Pseudomonas putida PP_5157 (Solute-binding protein family 3/N-terminal domain-containing protein)

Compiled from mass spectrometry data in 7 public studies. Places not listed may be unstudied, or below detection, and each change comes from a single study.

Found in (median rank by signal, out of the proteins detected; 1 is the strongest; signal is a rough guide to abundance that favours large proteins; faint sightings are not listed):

cultured cells — rank 1200 of 2100 (5 studies, 920 to 1500)

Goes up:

CRISPRi PP_0814+PP_0815+PP_1506 vs control strain [Pseudomonas putida KT2440 CRISPRi strains engineered for isoprenol production]: 3.1× (n=3)
0.2 mM NaF vs no NaF in crcB deletion [Pseudomonas putida KT2440 cells in early exponential growth]: 1.8× (n=3)

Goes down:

24 h vs 8 h in deepwell plates [Pseudomonas putida KT2440 engineered strain 2595]: 3× (n=3)
48 h vs 8 h in deepwell plates [Pseudomonas putida KT2440 engineered strain 2595]: 8× (n=3)
50 uM PQQ vs DMSO, start-phase culture [Pseudomonas putida KT2440 cells]: 3.4× (n=4)